== aro-2 (Chorismate synthase aro-2) in Neurospora crassa ==

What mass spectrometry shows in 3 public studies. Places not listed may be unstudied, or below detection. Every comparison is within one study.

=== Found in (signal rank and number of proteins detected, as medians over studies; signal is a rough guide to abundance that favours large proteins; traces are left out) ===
  cultured cells [no. 370 of 3200 (2 studies, 300 to 440)]
  conidia [no. 720 of 3600 (1 study)]
  mycelium [no. 760 of 3600 (1 study)]